Schizosaccharomyces pombe SPBP8B7.23 – Uncharacterized RING finger protein P8B7.23

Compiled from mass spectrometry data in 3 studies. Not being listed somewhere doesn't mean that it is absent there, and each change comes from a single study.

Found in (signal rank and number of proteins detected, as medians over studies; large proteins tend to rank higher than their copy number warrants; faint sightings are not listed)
• cultured cells — no. 1400 of 2300 (1 study)

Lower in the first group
• phosphate-free medium for 24 h vs before starvation [Schizosaccharomyces pombe whole-cell lysates]: 1.3x
• phosphate starvation for 12 h vs phosphate-replete medium [culture medium of Schizosaccharomyces pombe cells grown in defined synthetic medium for 12 h]: 2x (n=3)